Title: NR3C1, Glucocorticoid receptor in Gallus gallus

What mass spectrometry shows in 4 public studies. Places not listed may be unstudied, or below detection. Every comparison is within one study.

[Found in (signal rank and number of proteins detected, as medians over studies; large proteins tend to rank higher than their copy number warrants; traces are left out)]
bursa of Fabricius (Gallus gallus with Reticuloendotheliosis virus); no. 2200 of 5600 (1 study)
midbrain; no. 3500 of 5800 (1 study)
liver; no. 3600 of 5300 (1 study)

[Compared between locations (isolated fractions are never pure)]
migrasomes (collagen) vs cell body — Gallus gallus embryo cells — 1.5× higher (n=3)